**Amoxicillin versus vehicle: mid small intestine luminal metabolites in C57BL/6 mice**

Mice received the beta-lactam antibiotic amoxicillin, which blocks bacterial cell-wall synthesis, or vehicle in their drinking water for 24 h. Luminal contents of the mid small intestine were then collected and profiled by untargeted reversed-phase LC-MS/MS in positive ion mode. Gut contents carry diet, host secretions and microbial products, so shifts mostly reflect what the resident bacteria stop doing.

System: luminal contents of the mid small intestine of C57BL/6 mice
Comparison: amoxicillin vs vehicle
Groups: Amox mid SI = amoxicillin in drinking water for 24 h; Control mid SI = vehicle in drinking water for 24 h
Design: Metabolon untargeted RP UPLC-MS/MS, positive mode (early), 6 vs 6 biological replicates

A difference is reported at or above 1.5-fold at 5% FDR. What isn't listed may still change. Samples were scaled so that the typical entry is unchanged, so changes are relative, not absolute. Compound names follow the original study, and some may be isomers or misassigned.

Of 276 compounds compared, 16 were higher and 19 lower in “Amox mid SI” than in “Control mid SI”.

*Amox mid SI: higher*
metabolite	factor
Urea	40×
Nicotinamide	31×
Nicotinamide N-oxide	9.5×
1-Methylinosine	8.5×
Diacetylchitobiose	6.4×
3-Methylcytidine	3.8×
N2,N2-Dimethylguanosine	3.7×
N1,N8-Diacetylspermidine (tentative)	3.3×
N1-Methyl-2-pyridone-5-carboxamide	3.2×
1-Methyladenosine	3.1×
Dimethylguanidino valeric acid (tentative)	2.6×
Dihydrobiopterin	2.6×
Deoxycytidine	2.6×
5-Methyl-2'-deoxycytidine	2.2×
Tauromuricholic acid	2.2×
Xanthurenic acid	1.9×

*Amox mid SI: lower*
name	factor
Nicotinic acid	83×
dAMP	23×
dGMP	16×
Cytosine	9.5×
Cystine	8.5×
1-Methyladenine	8.3×
Cysteinylglycine disulfide (tentative)	7.1×
dCMP	6.5×
Sarcosine	6.5×
AMP	4.9×
Diaminopimelic acid	3.5×
Taurine	3.5×
Citrulline	3.2×
5-Methylcytosine	3×
Phosphocholine	3×
CAR 3:0	2.9×
Adenine	2.8×
Homostachydrine (tentative)	2.5×
Glycerophosphoglycerol	1.8×

Nicotinic acid falls sharply while nicotinamide and its derivatives rise, the pattern expected when bacterial nicotinamide deamidation is lost. Urea rises and the bacterial cell-wall amino acid diaminopimelic acid and deoxynucleotides fall, further signs of fewer or less active bacteria.